## Proteome of unstimulated human CD4+ T cells from peripheral blood [1-224 of 2692]

CD4+ helper T cells were purified without labelling from the blood mononuclear cells of healthy adult donors by magnetic negative selection. They were lysed straight after isolation, before any stimulation, and their proteins were measured by label-free shotgun mass spectrometry.

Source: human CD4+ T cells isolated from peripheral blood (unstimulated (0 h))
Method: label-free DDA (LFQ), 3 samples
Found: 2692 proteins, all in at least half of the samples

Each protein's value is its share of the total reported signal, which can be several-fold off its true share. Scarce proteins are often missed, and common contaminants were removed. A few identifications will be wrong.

H2AC14/H2AC12/H2AJ/…, Histone H2A type 1-J [Q99878]	7.7%
ACTG1, Actin, cytoplasmic 2 [P63261]	7.2%
H4C1, Histone H4 [P62805]	4.9%
H1-4, Histone H1.4 [P10412]	3%
H2BC4/H2BC13/H2BC14/…, Histone H2B type 1-C/E/F/G/I [P62807]	2.4%
VIM, Vimentin [P08670]	2.1%
MYH9, Myosin-9 [P35579]	1.9%
TMSB4X, Thymosin beta-4 [P62328]	1.8%
LCP1, Plastin-2 [P13796]	1.2%
GAPDH, Glyceraldehyde-3-phosphate dehydrogenase [P04406]	1.2%
PFN1, Profilin-1 [P07737]	1.1%
CORO1A, Coronin-1A [P31146]	0.94%
ENO1, Alpha-enolase [P06733]	0.83%
ANXA6, Annexin A6 [P08133]	0.82%
FLNA, Filamin-A [P21333]	0.82%
CFL1, Cofilin-1 [P23528]	0.8%
H3-3A/H3-4/H3C1/…, Histone H3.3 [P84243]	0.75%
ARHGDIB, Rho GDP-dissociation inhibitor 2 [P52566]	0.7%
LDHB, L-lactate dehydrogenase B chain [P07195]	0.68%
PPIA, Peptidyl-prolyl cis-trans isomerase A [P62937]	0.68%
H2BC21/H2BC11, Histone H2B type 2-E [Q16778]	0.64%
AHNAK, Neuroblast differentiation-associated protein AHNAK [Q09666]	0.6%
MSN, Moesin [P26038]	0.59%
EEF1A1/EEF1A1P5, Elongation factor 1-alpha 1 [P68104]	0.58%
YWHAZ, 14-3-3 protein zeta/delta [P63104]	0.57%
H1-5, Histone H1.5 [P16401]	0.56%
PGK1, Phosphoglycerate kinase 1 [P00558]	0.53%
H1-2, Histone H1.2 [P16403]	0.53%
ANXA1, Annexin A1 [P04083]	0.5%
TUBB4B, Tubulin beta-4B chain [P68371]	0.48%
HNRNPA2B1, Heterogeneous nuclear ribonucleoproteins A2/B1 [P22626]	0.48%
ATP5F1B, ATP synthase F(1) complex subunit beta, mitochondrial [P06576]	0.45%
CSE1L, Exportin-2 [P55060]	0.44%
HNRNPK, Heterogeneous nuclear ribonucleoprotein K [P61978]	0.44%
HSP90AB1, Heat shock protein HSP 90-beta [P08238]	0.43%
TPI1, Triosephosphate isomerase [P60174]	0.41%
HSPA8, Heat shock cognate 71 kDa protein [P11142]	0.41%
PKM, Pyruvate kinase PKM [P14618]	0.41%
CALM3/CALM2/CALM1, Calmodulin-3 [P0DP25]	0.4%
LMNB1, Lamin-B1 [P20700]	0.38%
FKBP1A, Peptidyl-prolyl cis-trans isomerase FKBP1A [P62942]	0.36%
HNRNPU, Heterogeneous nuclear ribonucleoprotein U [Q00839]	0.36%
ALDOA, Fructose-bisphosphate aldolase A [P04075]	0.34%
TUBA1B/TUBA8, Tubulin alpha-1B chain [P68363]	0.34%
CAP1, Adenylyl cyclase-associated protein 1 [Q01518]	0.33%
ATP5F1A, ATP synthase F(1) complex subunit alpha, mitochondrial [P25705]	0.32%
HNRNPA1/HNRNPA1L2, Heterogeneous nuclear ribonucleoprotein A1 [P09651]	0.3%
MYL6, Myosin light polypeptide 6 [P60660]	0.29%
H1-3, Histone H1.3 [P16402]	0.29%
TLN1, Talin-1 [Q9Y490]	0.29%
NCL, Nucleolin [P19338]	0.28%
HMGB1, High mobility group protein B1 [P09429]	0.28%
EEF2, Elongation factor 2 [P13639]	0.27%
TKT, Transketolase [P29401]	0.27%
ANXA2/ANXA2P2, Annexin A2 [P07355]	0.24%
XRCC6, X-ray repair cross-complementing protein 6 [P12956]	0.24%
SPTAN1, Spectrin alpha chain, non-erythrocytic 1 [Q13813]	0.24%
MACROH2A1, Core histone macro-H2A.1 [O75367]	0.23%
SAMHD1, Deoxynucleoside triphosphate triphosphohydrolase SAMHD1 [Q9Y3Z3]	0.23%
UBA52/RPS27A/UBB/…, Ubiquitin-ribosomal protein eL40 fusion protein [P62987]	0.23%
PLEC, Plectin [Q15149]	0.23%
UBA1, Ubiquitin-like modifier-activating enzyme 1 [P22314]	0.23%
WDR1, WD repeat-containing protein 1 [O75083]	0.23%
LDHA, L-lactate dehydrogenase A chain [P00338]	0.22%
PRDX1, Peroxiredoxin-1 [Q06830]	0.22%
XRCC5, X-ray repair cross-complementing protein 5 [P13010]	0.21%
SPTBN1, Spectrin beta chain, non-erythrocytic 1 [Q01082]	0.21%
IQGAP1, Ras GTPase-activating-like protein IQGAP1 [P46940]	0.21%
TMSB10, Thymosin beta-10 [P63313]	0.2%
HSPD1, 60 kDa heat shock protein, mitochondrial [P10809]	0.2%
ACTN4, Alpha-actinin-4 [O43707]	0.2%
HSPA5, Endoplasmic reticulum chaperone BiP [P11021]	0.19%
LSP1, Lymphocyte-specific protein 1 [P33241]	0.19%
HMGB2, High mobility group protein B2 [P26583]	0.19%
TAGLN2, Transgelin-2 [P37802]	0.18%
YWHAB, 14-3-3 protein beta/alpha [P31946]	0.18%
TUBB, Tubulin beta chain [P07437]	0.18%
PSME1, Proteasome activator complex subunit 1 [Q06323]	0.18%
PGAM1, Phosphoglycerate mutase 1 [P18669]	0.17%
PTMA, Prothymosin alpha [P06454]	0.17%
LMNA, Prelamin-A/C [P02545]	0.17%
IL16, Pro-interleukin-16 [Q14005]	0.17%
HSP90AA1, Heat shock protein HSP 90-alpha [P07900]	0.17%
TMPO, Lamina-associated polypeptide 2, isoform alpha [P42166]	0.16%
TPM3, Tropomyosin alpha-3 chain [P06753]	0.16%
H1-10, Histone H1.10 [Q92522]	0.16%
PEBP1, Phosphatidylethanolamine-binding protein 1 [P30086]	0.16%
PDIA3, Protein disulfide-isomerase A3 [P30101]	0.16%
HNRNPM, Heterogeneous nuclear ribonucleoprotein M [P52272]	0.15%
HNRNPA3, Heterogeneous nuclear ribonucleoprotein A3 [P51991]	0.15%
PTPRC, Receptor-type tyrosine-protein phosphatase C [P08575]	0.15%
S100A4, Protein S100-A4 [P26447]	0.15%
CAPZA1, F-actin-capping protein subunit alpha-1 [P52907]	0.15%
HNRNPC, Heterogeneous nuclear ribonucleoproteins C1/C2 [P07910]	0.15%
HNRNPH1, Heterogeneous nuclear ribonucleoprotein H [P31943]	0.15%
MDH2, Malate dehydrogenase, mitochondrial [P40926]	0.15%
RPLP2, Large ribosomal subunit protein P2 [P05387]	0.14%
MYL12A/MYL12B/MYL9, Myosin regulatory light chain 12A [P19105]	0.14%
RAC2/RAC3, Ras-related C3 botulinum toxin substrate 2 [P15153]	0.14%
ACTR3, Actin-related protein 3 [P61158]	0.14%
SFPQ, Splicing factor, proline- and glutamine-rich [P23246]	0.14%
HP1BP3, Heterochromatin protein 1-binding protein 3 [Q5SSJ5]	0.14%
PRKDC, DNA-dependent protein kinase catalytic subunit [P78527]	0.14%
HCLS1, Hematopoietic lineage cell-specific protein [P14317]	0.13%
LMNB2, Lamin-B2 [Q03252]	0.13%
RAN, GTP-binding nuclear protein Ran [P62826]	0.13%
H2AZ2/H2AZ1, Histone H2A.V [Q71UI9]	0.13%
PARP1, Poly [ADP-ribose] polymerase 1 [P09874]	0.13%
VCP, Transitional endoplasmic reticulum ATPase [P55072]	0.13%
MECP2, Methyl-CpG-binding protein 2 [P51608]	0.13%
TALDO1, Transaldolase [P37837]	0.13%
CLTC, Clathrin heavy chain 1 [Q00610]	0.13%
MDH1, Malate dehydrogenase, cytoplasmic [P40925]	0.13%
RPLP0/RPLP0P6, Large ribosomal subunit protein uL10 [P05388]	0.12%
RPS3, Small ribosomal subunit protein uS3 [P23396]	0.12%
COQ6, Ubiquinone biosynthesis monooxygenase COQ6, mitochondrial [Q9Y2Z9]	0.12%
ARHGDIA, Rho GDP-dissociation inhibitor 1 [P52565]	0.12%
SUB1, Activated RNA polymerase II transcriptional coactivator p15 [P53999]	0.12%
TPM4, Tropomyosin alpha-4 chain [P67936]	0.11%
RPL6, Large ribosomal subunit protein eL6 [Q02878]	0.11%
UBE2N/UBE2NL, Ubiquitin-conjugating enzyme E2 N [P61088]	0.11%
COTL1, Coactosin-like protein [Q14019]	0.11%
PTBP1, Polypyrimidine tract-binding protein 1 [P26599]	0.11%
NUMA1, Nuclear mitotic apparatus protein 1 [Q14980]	0.11%
HIP1R, Huntingtin-interacting protein 1-related protein [O75146]	0.11%
PRDX2, Peroxiredoxin-2 [P32119]	0.11%
DHX9, ATP-dependent RNA helicase A [Q08211]	0.11%
ILF3, Interleukin enhancer-binding factor 3 [Q12906]	0.11%
ACTR2, Actin-related protein 2 [P61160]	0.11%
HSPE1, 10 kDa heat shock protein, mitochondrial [P61604]	0.11%
ARPC4, Actin-related protein 2/3 complex subunit 4 [P59998]	0.11%
HNRNPD, Heterogeneous nuclear ribonucleoprotein D0 [Q14103]	0.1%
PSME2, Proteasome activator complex subunit 2 [Q9UL46]	0.1%
RPL4, Large ribosomal subunit protein uL4 [P36578]	0.1%
APRT, Adenine phosphoribosyltransferase [P07741]	0.1%
RPL7, Large ribosomal subunit protein uL30 [P18124]	0.1%
CCT2, T-complex protein 1 subunit beta [P78371]	0.1%
TUFM, Elongation factor Tu, mitochondrial [P49411]	0.1%
GANAB, Neutral alpha-glucosidase AB [Q14697]	0.1%
CALR, Calreticulin [P27797]	0.1%
GDI2, Rab GDP dissociation inhibitor beta [P50395]	0.1%
RACK1, Small ribosomal subunit protein RACK1 [P63244]	0.1%
RPSA, Small ribosomal subunit protein uS2 [P08865]	0.097%
ARPC2, Actin-related protein 2/3 complex subunit 2 [O15144]	0.097%
PCBP1, Poly(rC)-binding protein 1 [Q15365]	0.096%
RPL13, Large ribosomal subunit protein eL13 [P26373]	0.095%
SEPTIN9, Septin-9 [Q9UHD8]	0.095%
DDX17, Probable ATP-dependent RNA helicase DDX17 [Q92841]	0.094%
GPI, Glucose-6-phosphate isomerase [P06744]	0.093%
HMGA1, High mobility group protein HMG-I/HMG-Y [P17096]	0.093%
DDX39B, Spliceosome RNA helicase DDX39B [Q13838]	0.091%
RPS2, Small ribosomal subunit protein uS5 [P15880]	0.091%
SET, Protein SET [Q01105]	0.09%
APEX1, DNA repair nuclease/redox regulator APEX1 [P27695]	0.09%
ARPC1B, Actin-related protein 2/3 complex subunit 1B [O15143]	0.088%
HSPA1B/HSPA1A, Heat shock 70 kDa protein 1B [P0DMV9]	0.088%
EIF4A1, Eukaryotic initiation factor 4A-I [P60842]	0.087%
CCT8, T-complex protein 1 subunit theta [P50990]	0.087%
ILF2, Interleukin enhancer-binding factor 2 [Q12905]	0.087%
SERPINB1, Leukocyte elastase inhibitor [P30740]	0.087%
FERMT3, Fermitin family homolog 3 [Q86UX7]	0.087%
ANXA5, Annexin A5 [P08758]	0.087%
RPS8, Small ribosomal subunit protein eS8 [P62241]	0.086%
FUBP1, Far upstream element-binding protein 1 [Q96AE4]	0.086%
TCP1, T-complex protein 1 subunit alpha [P17987]	0.086%
ALDOC, Fructose-bisphosphate aldolase C [P09972]	0.086%
YWHAE, 14-3-3 protein epsilon [P62258]	0.085%
ESYT1, Extended synaptotagmin-1 [Q9BSJ8]	0.085%
PRDX6, Peroxiredoxin-6 [P30041]	0.085%
SEPTIN6, Septin-6 [Q14141]	0.085%
PHB1, Prohibitin 1 [P35232]	0.084%
SERPINB9, Serpin B9 [P50453]	0.082%
EVL, Ena/VASP-like protein [Q9UI08]	0.081%
HNRNPL, Heterogeneous nuclear ribonucleoprotein L [P14866]	0.081%
ARPC3, Actin-related protein 2/3 complex subunit 3 [O15145]	0.081%
STIP1, Stress-induced-phosphoprotein 1 [P31948]	0.081%
H2AC6/H2AC25/H2AC4, Histone H2A type 1-C [Q93077]	0.08%
EZR, Ezrin [P15311]	0.08%
RPL5, Large ribosomal subunit protein uL18 [P46777]	0.08%
ACTN1, Alpha-actinin-1 [P12814]	0.079%
RPL7A, Large ribosomal subunit protein eL8 [P62424]	0.078%
SH3BGRL3, SH3 domain-binding glutamic acid-rich-like protein 3 [Q9H299]	0.078%
MATR3, Matrin-3 [P43243]	0.077%
RPS4X, Small ribosomal subunit protein eS4, X isoform [P62701]	0.077%
GIMAP4, GTPase IMAP family member 4 [Q9NUV9]	0.077%
RPS13, Small ribosomal subunit protein uS15 [P62277]	0.076%
RPS3A, Small ribosomal subunit protein eS1 [P61247]	0.076%
GLUD1/GLUD2, Glutamate dehydrogenase 1, mitochondrial [P00367]	0.076%
ACO2, Aconitate hydratase, mitochondrial [Q99798]	0.075%
HNRNPF, Heterogeneous nuclear ribonucleoprotein F [P52597]	0.075%
PHB2, Prohibitin-2 [Q99623]	0.075%
RPL3, Large ribosomal subunit protein uL3 [P39023]	0.074%
P4HB, Protein disulfide-isomerase [P07237]	0.074%
RPS7, Small ribosomal subunit protein eS7 [P62081]	0.074%
CLIC1, Chloride intracellular channel protein 1 [O00299]	0.073%
SYNCRIP, Heterogeneous nuclear ribonucleoprotein Q [O60506]	0.073%
DYNC1H1, Cytoplasmic dynein 1 heavy chain 1 [Q14204]	0.073%
HSPA9, Stress-70 protein, mitochondrial [P38646]	0.073%
RPS18, Small ribosomal subunit protein uS13 [P62269]	0.072%
MIF, Macrophage migration inhibitory factor [P14174]	0.072%
HSP90B1, Endoplasmin [P14625]	0.072%
GNAI2, Guanine nucleotide-binding protein G(i) subunit alpha-2 [P04899]	0.072%
CAPZB, F-actin-capping protein subunit beta [P47756]	0.071%
PTPN6, Tyrosine-protein phosphatase non-receptor type 6 [P29350]	0.07%
KPNB1, Importin subunit beta-1 [Q14974]	0.069%
NOP56, Nucleolar protein 56 [O00567]	0.069%
HK1, Hexokinase-1 [P19367]	0.068%
CS, Citrate synthase, mitochondrial [O75390]	0.068%
RPL23A, Large ribosomal subunit protein uL23 [P62750]	0.068%
CSTB, Cystatin-B [P04080]	0.068%
SH3KBP1, SH3 domain-containing kinase-binding protein 1 [Q96B97]	0.068%
RPS14, Small ribosomal subunit protein uS11 [P62263]	0.067%
NOP58, Nucleolar protein 58 [Q9Y2X3]	0.067%
HNRNPR, Heterogeneous nuclear ribonucleoprotein R [O43390]	0.065%
SRSF1, Serine/arginine-rich splicing factor 1 [Q07955]	0.065%
CCT3, T-complex protein 1 subunit gamma [P49368]	0.065%
MYO1G, Unconventional myosin-Ig [B0I1T2]	0.065%
HCFC1, Host cell factor 1 [P51610]	0.064%
SLC25A6, ADP/ATP translocase 3 [P12236]	0.064%
ATIC, Bifunctional purine biosynthesis protein ATIC [P31939]	0.064%
PA2G4, Proliferation-associated protein 2G4 [Q9UQ80]	0.064%
FN1, Fibronectin [P02751]	0.064%
CCT5, T-complex protein 1 subunit epsilon [P48643]	0.064%
CCT6A, T-complex protein 1 subunit zeta [P40227]	0.064%

Histones, cytoplasmic actin and actin-regulating proteins such as profilin-1, cofilin-1, coronin-1A and plastin-2 lead the list, as expected for small, quiescent lymphocytes that are mostly nucleus with a thin rim of cytoplasm. Glycolytic enzymes (GAPDH, enolase, PGK1, triosephosphate isomerase) are also prominent, and the T-cell receptor component CD3 epsilon is detected.